== Mycobacteroides abscessus DNA-binding protein HU homolog (MAB_3292c) [B1MDP9] ==

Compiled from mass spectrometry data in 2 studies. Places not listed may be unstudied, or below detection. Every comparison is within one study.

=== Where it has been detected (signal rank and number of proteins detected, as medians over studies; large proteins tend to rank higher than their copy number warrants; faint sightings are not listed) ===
  cultured cells  rank 4 of 2700 (1 study)

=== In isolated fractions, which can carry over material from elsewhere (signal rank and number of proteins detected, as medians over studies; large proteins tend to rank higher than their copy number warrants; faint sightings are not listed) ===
  16HBE14o- cells, microvesicles (Homo sapiens with Mycobacteroides abscessus)  rank 11 of 4500 (1 study)
  cultured cells, extracellular vesicles  rank 27 of 89 (1 study)